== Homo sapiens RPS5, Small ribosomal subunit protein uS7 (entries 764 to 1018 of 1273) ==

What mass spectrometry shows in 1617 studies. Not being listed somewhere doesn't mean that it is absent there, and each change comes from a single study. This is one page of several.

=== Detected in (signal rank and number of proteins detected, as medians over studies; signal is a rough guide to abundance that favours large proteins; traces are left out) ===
tumor — #1100 of 6200 (1 study)
breast — #670 of 2300 (6 studies, 290 to 890)
brain — #980 of 4700 (5 studies, 610 to 1100)
adipocytes — #790 of 3000 (1 study)
ocular surface — #570 of 1600 (1 study)
A549-hACE2 cells (Homo sapiens with Severe acute respiratory syndrome coronavirus 2) — #1200 of 6700 (1 study)
saliva (microbial community with Homo sapiens) — #480 of 1100 (1 study)
BT-549 cells — #1100 of 5900 (4 studies, 280 to 1800)
Hs 578T cells — #1100 of 5600 (2 studies, 590 to 1600)
subplate — #420 of 830 (1 study)
intestinal organoids — #500 of 1200 (2 studies, 240 to 760)
LM2 cells — #1300 of 7400 (1 study)
abdominal aorta — #360 of 600 (1 study)
alveoli — #550 of 1400 (1 study)
3D bone model — #850 of 3300 (1 study)
iPSC-derived retinal pigment epithelium — #1300 of 7600 (1 study)
thrombus — #720 of 2300 (1 study)
NB1 cells — #1400 of 8300 (2 studies, 420 to 2300)
thyroid — #660 of 1900 (3 studies, 280 to 710)
mammary gland — #460 of 950 (1 study)
nucleus pulposus — #440 of 830 (1 study)
internal thoracic artery endothelial cells — #850 of 3000 (1 study)
right atrium — #1100 of 5200 (2 studies, 1000 to 1200)
monocyte-derived dendritic cells — #720 of 2100 (1 study)
dermis — #780 of 2500 (2 studies, 660 to 900)
meningioma — #620 of 1600 (2 studies, 490 to 760)
hESC-derived organoids — #1300 of 7200 (1 study)
gingival crevicular fluid (Homo sapiens with microbial community) — #780 of 2500 (1 study)
MCF7 and T47D cells — #1400 of 7400 (1 study)
tear fluid and conjunctival cells — #530 of 1100 (1 study)
endometrial stromal cells — #570 of 1300 (1 study)
left ventricle — #1100 of 5000 (5 studies, 730 to 1600)
small intestine epithelium — #480 of 890 (1 study)
HFFF2 cells (Homo sapiens with Human betaherpesvirus 5) — #1300 of 6800 (1 study)
CD4+CCR6+ T cells — #1200 of 5000 (1 study)
MDA-MB-415 cells — #1000 of 4000 (1 study)
left atrium — #1200 of 5300 (1 study)
1411H cells — #760 of 2100 (1 study)
valve interstitial cells — #1400 of 7600 (1 study)
saliva — #570 of 1200 (1 study)
PANC-1 and stellate cell co-culture — #790 of 2200 (1 study)
fibroblasts (Homo sapiens with Human betaherpesvirus 5) — #1400 of 6900 (1 study)
MFM223 and MDA-MB-231 cells — #1400 of 6900 (1 study)
uterine fluid — #840 of 2400 (1 study)
nasal mucosa — #840 of 2400 (2 studies, 590 to 1100)
iPSC-derived neuronal cells — #1500 of 7600 (1 study)
sperm — #880 of 2600 (9 studies, middle half 720 to 960)
COR-L24 cells — #1600 of 8500 (1 study)
TT cells — #1600 of 8100 (1 study)
iris — #920 of 2800 (1 study)
aortic smooth muscle cells — #1300 of 5300 (1 study)
soleus muscle — #1200 of 4700 (2 studies, 600 to 1800)
prefrontal cortex — #1200 of 4900 (2 studies, 850 to 1600)
frontal cortex — #1100 of 3700 (5 studies, 790 to 1400)
SGBS preadipocytes — #930 of 2600 (1 study)
JHOC-5 cells — #1500 of 6900 (2 studies, 280 to 2800)
cerebellar cortex — #520 of 790 (1 study)
hepatocyte-like cells — #1100 of 3300 (1 study)
cerebral cortex — #1300 of 4600 (6 studies, 280 to 1400)
EA.hy926 cells — #1700 of 7900 (2 studies, 220 to 3100)
white matter — #1000 of 3100 (4 studies, 690 to 2800)
NCI-H1568 cells — #1600 of 7200 (1 study)
brainstem — #1200 of 4000 (1 study)
liver microtissues — #690 of 1300 (1 study)
heart left ventricle — #1300 of 4300 (4 studies, 1000 to 1600)
follicular fluid — #600 of 980 (1 study)
HFFF2 cells — #1600 of 6700 (1 study)
meninges — #1000 of 2800 (2 studies, 960 to 1100)
cultured adipocytes — #1500 of 6000 (1 study)
muscle-tendon tissue — #1100 of 3000 (1 study)
visceral adipose tissue — #960 of 2400 (2 studies, 740 to 1200)
NP/inner annulus fibrosus — #630 of 990 (1 study)
subcutaneous adipose tissue — #1300 of 3900 (3 studies, 750 to 1900)
cerebellum — #1200 of 3700 (5 studies, 990 to 1500)
carotid atherosclerotic plaque — #1300 of 4400 (1 study)
skeletal muscle — #1000 of 2600 (12 studies, middle half 770 to 1300)
kidney tubules — #1400 of 5000 (1 study)
pancreatic tumor stroma — #910 of 1900 (1 study)
blood — #1200 of 3400 (1 study)
JJN-3 cells — #1900 of 8400 (1 study)
testis — #1300 of 3900 (2 studies, 290 to 2300)
RC-K8 cells — #1900 of 7800 (1 study)
oocytes — #940 of 1900 (1 study)
olfactory bulb — #1200 of 3000 (2 studies, 720 to 1700)
NCM460 cells — #800 of 1300 (1 study)
inner annulus fibrosus — #680 of 970 (1 study)
HCA2 fibroblasts — #970 of 2000 (1 study)
SCC13 cells — #1400 of 4400 (1 study)
retina — #1400 of 4100 (2 studies, 570 to 2300)
dermal interstitial fluid — #790 of 1300 (1 study)
neutrophils — #1200 of 3100 (4 studies, 440 to 1500)
synovial membrane — #1900 of 7000 (1 study)
blood neutrophils — #1400 of 3900 (8 studies, middle half 1000 to 1600)
lymph node perfusate — #870 of 1500 (1 study)
epiretinal membrane — #770 of 1200 (1 study)
tubulointerstitium — #820 of 1300 (1 study)
meibomian gland carcinoma cells — #1400 of 3800 (1 study)
outer annulus fibrosus — #900 of 1500 (1 study)
fibroblasts (Homo sapiens with Murine respirovirus) — #2000 of 7300 (1 study)
mitral valve — #1300 of 3000 (1 study)
dorsolateral prefrontal cortex — #1300 of 2800 (1 study)
Hs68 cells — #800 of 1200 (1 study)
peripheral blood leukocytes — #1500 of 4100 (1 study)
nasal secretions — #910 of 1400 (1 study)
aortic valve — #1500 of 3800 (1 study)
NCI-H929 cells — #2300 of 8500 (1 study)
hippocampus — #1600 of 4200 (3 studies, 1000 to 1600)
metastatic pancreatic ductal adenocarcinoma tumor — #2200 of 7000 (1 study)
carotid artery — #1200 of 2200 (1 study)
sensorimotor cortex — #1500 of 3200 (1 study)
seminal vesicle — #1200 of 1800 (1 study)
left atrial appendage — #1300 of 2200 (1 study)
middle temporal gyrus — #1600 of 3200 (1 study)
K029A cells — #2300 of 6600 (1 study)
glioblastoma tumor — #1600 of 3100 (1 study)
iPSC-derived cardiomyocyte differentiation culture — #1900 of 4400 (1 study)
bronchoalveolar lavage fluid — #1700 of 3300 (2 studies, 1200 to 2200)
temporal cortex — #2200 of 5300 (1 study)
infrarenal aorta — #1500 of 2300 (1 study)
motor cortex — #1800 of 3000 (1 study)
substantia nigra — #2300 of 5000 (2 studies, 2100 to 2500)
skeletal muscle fibers — #1600 of 2400 (3 studies, 1100 to 2200)
HFF cells infected with parasites (Toxoplasma gondii with Homo sapiens) — #2100 of 4000 (1 study)
Flp-In T-REx 293 cells — #3000 of 8300 (1 study)
pleura — #2500 of 5500 (1 study)
MEL202 R625G-DEG cells — #3300 of 7900 (1 study)
temporal artery — #2500 of 4200 (1 study)
mammary xenograft tumor (Homo sapiens with Mus musculus) — #3500 of 8100 (1 study)
occipital artery — #2700 of 4200 (1 study)

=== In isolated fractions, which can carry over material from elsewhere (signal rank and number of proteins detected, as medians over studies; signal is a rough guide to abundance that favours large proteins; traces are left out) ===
endothelial cells, extracellular vesicles — #9 of 1100 (1 study)
IMR-90 cells, insoluble fraction — #67 of 7300 (1 study)
melanoma cells, 40S ribosomal subunits — #17 of 460 (1 study)
Huh7 cells, polysomes (Homo sapiens with Poliovirus) — #27 of 990 (1 study)
Huh7 cells, polysomes — #29 of 990 (1 study)
rhabdomyosarcoma cells, membranes — #64 of 4500 (1 study)
Expi293F cells, ribosomes — #20 of 410 (1 study)
HEK293 cells, polysome fractions 11-20 — #49 of 2300 (1 study)
HEK293 cells, polysome fractions 9-10 — #56 of 2900 (1 study)
Huh7 cells, polysomes (Homo sapiens with Zika virus) — #38 of 960 (1 study)
HEK293 cells, Sarkosyl-soluble fraction — #73 of 3300 (1 study)
apoptotic bodies, extracellular vesicles — #60 of 2200 (1 study)
NGP cells, plasma membrane — #94 of 5500 (1 study)
pancreatic cancer cell lines, cell surface — #79 of 3600 (1 study)
melanoma cells, 80S monosomes — #22 of 250 (1 study)
virions (Zaire ebolavirus with Homo sapiens) — #85 of 3300 (1 study)
UM-UC-3 cells, extracellular matrix — #39 of 650 (1 study)
U2OS cells, microtubule-enriched residue — #86 of 2800 (1 study)
SK-BR-3 cells, membranes — #80 of 2500 (1 study)
HEK293 cells, exported nanoparticle-condensate complexes — #84 of 2500 (1 study)
iPSC-derived cardiac fibroblast matrix, decellularized extracellular matrix — #130 of 5700 (1 study)
MRC-5 cells, membranes — #90 of 2800 (1 study)
HEK293F cells, sucrose cushion pellet — #78 of 2000 (1 study)
MDA-MB-231 cells, cytosol — #110 of 4200 (1 study)
myoblasts, membranes — #97 of 3000 (1 study)
NB-EBC1 cells, plasma membrane — #130 of 5000 (1 study)
naive pluripotent stem cells, chromatin — #140 of 5600 (1 study)
HEK293F cells, cytoplasm — #150 of 5700 (1 study)
PNT2 cells, membranes — #110 of 3000 (1 study)
melanoma cells, 60S ribosomal subunits — #29 of 200 (1 study)
HCT116 cells, cytoplasm — #130 of 3200 (1 study)
T24 cells, extracellular matrix — #66 of 880 (1 study)
mammary epithelial cells, ribosomes — #67 of 880 (1 study)
SW1353 cells, ribosomes — #43 of 360 (1 study)
16HBE14o- cells, extracellular vesicles — #66 of 830 (1 study)
Huh7 cells, polysomes (Homo sapiens with Dengue virus) — #68 of 880 (1 study)
HEK293 cells, cytosol — #110 of 2200 (2 studies, 22 to 200)
SHEP21N cells, membranes — #140 of 3200 (1 study)
J82 cells, extracellular matrix — #51 of 430 (1 study)
vascular smooth muscle cells, extracellular vesicles — #160 of 3900 (1 study)
brain microvascular endothelial cells, extracellular vesicles (Homo sapiens with Escherichia coli) — #89 of 1200 (1 study)
MDA-MB-231 cells, nucleus — #180 of 4600 (1 study)
BEAS-2B cells, cytoplasm — #170 of 3800 (1 study)
fibroblasts, ribosomes — #55 of 400 (1 study)
HPDE6-C7 cells, cell-derived extracellular matrix — #67 of 570 (1 study)
HCT116 cells, nucleoli — #88 of 970 (1 study)
T128 cells, cell surface — #150 of 2800 (1 study)
kidney organoids, cellular fraction — #190 of 4100 (1 study)
C-33 A cells, cytoplasm — #140 of 2300 (1 study)
induced pluripotent stem cells, mitochondria-enriched membranes — #170 of 3300 (1 study)
umbilical vein endothelial cells, mitochondria (Homo sapiens with Acinetobacter baumannii) — #150 of 2600 (1 study)
T-47D cells, extracellular vesicles — #82 of 690 (1 study)
MIA PaCa-2 cells, cell surface — #120 of 1300 (1 study)
NCCIT cells, membranes — #180 of 3400 (1 study)
kidney organoids, extracellular matrix — #190 of 3500 (1 study)
16HBE14o- cells, microvesicles — #200 of 3800 (1 study)
liver, microsomes — #200 of 3800 (1 study)
SK-N-BE(2)-C cells, plasma membrane — #230 of 4900 (1 study)
foreskin fibroblasts, cytoplasm — #260 of 5900 (1 study)
IMR-5 cells, plasma membrane — #220 of 4500 (1 study)
HEK293F cells, microsomes — #200 of 3500 (1 study)
NLF cells, plasma membrane — #220 of 4300 (1 study)
NBL-S cells, plasma membrane — #240 of 4800 (1 study)
SK-N-AS cells, plasma membrane — #230 of 4400 (1 study)
iPSC-derived astrocytes, extracellular vesicles (Homo sapiens with JC polyomavirus) — #220 of 3600 (1 study)
Caco-2 cells, membranes — #190 of 2600 (1 study)
BLaER1 cells, chromatin — #270 of 4800 (1 study)
SH-SY5Y cells, plasma membrane — #260 of 4600 (1 study)
engineered vascular tissue, soluble extract — #360 of 8100 (1 study)
HUVEC, extracellular matrix deposit — #170 of 1700 (1 study)
pancreatic stellate cells, cell surface — #170 of 1800 (1 study)
HCT116 cells, nucleus — #240 of 3100 (4 studies, 220 to 680)
PANC-1 cells, cell surface — #160 of 1400 (1 study)
HEK293 cells, soluble fraction — #280 of 4300 (1 study)
16HBE14o- cells, microvesicles (Homo sapiens with Mycobacteroides abscessus) — #290 of 4500 (1 study)
HCT116 cells, membranes — #250 of 3100 (2 studies, 56 to 440)
HEK293F cells, nucleus — #320 of 5100 (1 study)
coronary artery endothelial cells, nucleus — #160 of 1200 (1 study)
HEK293F cells, cytosol — #250 of 2900 (1 study)
MCF-7 cells, extracellular vesicles — #230 of 2400 (2 studies, 220 to 230)
U2OS cells, SDS-insoluble fraction — #150 of 1000 (1 study)
K562 cells, extracellular vesicles — #200 of 1700 (2 studies, 170 to 230)
monocyte-derived macrophages, cell surface — #140 of 890 (1 study)
HEK293T cells, FUS droplets — #240 of 2400 (1 study)
pancreatic stellate cells, culture medium — #230 of 2100 (1 study)
foreskin fibroblasts, nucleus — #330 of 4500 (1 study)
A549 cells, nucleus — #190 of 1500 (1 study)
MIA PaCa-2 cells, membranes — #240 of 2300 (1 study)
Jurkat cells, SMA-resistant membranes — #200 of 1500 (1 study)
retina, lysis buffer extract — #340 of 4400 (1 study)
circulating angiogenic cells, culture medium — #170 of 1100 (1 study)
U2OS cells, mitochondria-enriched membranes — #340 of 3900 (1 study)
HEK293T cells, extracellular vesicles — #260 of 2300 (4 studies, 230 to 290)
THP-1 macrophages, lipid droplets — #220 of 1600 (1 study)
trophectoderm stem cells, cell surface — #170 of 1000 (1 study)
iPSC-derived motor neurons, synaptosomes — #320 of 3300 (1 study)
HEK293 cells, extracellular vesicles — #160 of 770 (1 study)
liver, low-speed pellet — #340 of 3600 (1 study)
primary NK cells, extracellular vesicles — #240 of 1700 (1 study)
KG-1a cells, SMA-resistant membranes — #300 of 2700 (1 study)
C91/PL cells, virions (Homo sapiens with Human T-lymphotropic virus 1) — #260 of 2100 (1 study)
cerebral cortex, microvessels — #450 of 6100 (1 study)
KBM-7 cells, chromatin — #330 of 3200 (1 study)
U937 cells, culture medium — #270 of 2100 (1 study)
HEK293 cells, nucleoplasm — #360 of 3700 (2 studies, 150 to 570)
CD4+ T cells, extracellular vesicles — #190 of 1000 (1 study)
umbilical vein endothelial cells, mitochondria — #320 of 2900 (1 study)
MDA-MB-231 cells, cell surface — #130 of 450 (1 study)
AMO-1 cells, cell surface — #330 of 3000 (2 studies, 300 to 370)
Expi293F cells, extracellular vesicles — #330 of 2900 (1 study)
KU812 cells, RNA-binding proteome — #240 of 1400 (1 study)
breast fibroblasts, extracellular vesicles — #220 of 1100 (1 study)
SU-DHL-5 cells, chromatin — #370 of 3400 (1 study)
U2OS cells, chromatin — #390 of 3600 (2 studies, 310 to 470)
MM.1S cells, cell surface — #350 of 2900 (1 study)
dermal fibroblasts, extracellular matrix — #250 of 1400 (1 study)
MDA-MB-231 cells, membranes — #430 of 4300 (1 study)
virions (Human betaherpesvirus 5 with Homo sapiens) — #320 of 2300 (2 studies, 270 to 370)
MEG-01 cells, secretome — #320 of 2300 (1 study)
iPSC-derived astrocytes, extracellular vesicles — #410 of 3600 (1 study)
RPE-1 cells, cell-derived extracellular matrix — #240 of 1200 (1 study)
natural killer cells, extracellular vesicles — #180 of 700 (1 study)
induced pluripotent stem cells, culture medium — #280 of 1600 (1 study)
HL-60 cells, nucleus — #300 of 1900 (1 study)
U2OS cells, nucleus — #340 of 2300 (2 studies, 280 to 410)
Jurkat cells, extracellular vesicles — #400 of 3100 (2 studies, 260 to 540)